## MARCKS (Myristoylated alanine-rich C-kinase substrate), Equus caballus [A0A9L0R1A9]

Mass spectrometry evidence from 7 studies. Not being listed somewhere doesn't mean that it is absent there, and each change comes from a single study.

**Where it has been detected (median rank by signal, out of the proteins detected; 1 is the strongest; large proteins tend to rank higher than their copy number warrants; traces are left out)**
* myofibroblasts — no. 250 of 3200 (1 study)
* endometrium — no. 260 of 2000 (1 study)
* superficial digital flexor tendon — no. 750 of 4600 (1 study)
* deep digital flexor tendon — no. 700 of 3900 (1 study)
* common digital extensor tendon — no. 800 of 3800 (1 study)
* synovial fluid — no. 390 of 670 (1 study)
* dental pulp — no. 510 of 880 (1 study)
* left atrium — no. 1300 of 2800 (2 studies, 1000 to 1500)
* right atrium — no. 1300 of 3000 (1 study)
* left ventricle — no. 1900 of 2700 (1 study)